== Arabidopsis thaliana ICR3 Interactor of constitutive active ROPs 3 ==

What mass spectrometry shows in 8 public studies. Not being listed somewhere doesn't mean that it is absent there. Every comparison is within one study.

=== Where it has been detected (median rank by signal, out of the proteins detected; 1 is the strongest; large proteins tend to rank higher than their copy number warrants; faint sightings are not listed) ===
seedling | #2300 of 5800 (3 studies, 2200 to 3000)
whole plant | #4500 of 8500 (2 studies, 4000 to 5000)

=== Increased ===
leaves of 28-day-old Arabidopsis thaliana plants | pNHP1 line vs wild type | quantified only in pNHP1 (n=3)
leaves of 28-day-old Arabidopsis thaliana plants | pNHP2 line vs wild type | quantified only in pNHP2 (n=3)
whole seedlings of Arabidopsis thaliana Col-0 grown 3 days in the dark | 24 h white light vs 0 h (etiolated) | 1.5x (n=3)
Arabidopsis thaliana Col-0 plants | nitrogen starvation vs control with nitrogen | 3.4x (n=4)

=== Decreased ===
Arabidopsis thaliana plants | nitrogen starvation vs control with nitrogen, in atg5 knockout | 3.6x (n=4)
Arabidopsis thaliana plants | nitrogen starvation vs control with nitrogen, in atg7 knockout | 5x (n=4)
Arabidopsis thaliana plants | nitrogen starvation vs control with nitrogen, in atg8 nine-gene mutant | 2.3x (n=4)

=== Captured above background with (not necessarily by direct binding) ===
streptavidin pull-downs from roots of Arabidopsis thaliana seedlings fed biotin | CASP1-TurboID vs cytosolic TurboID | 6.2x (n=3)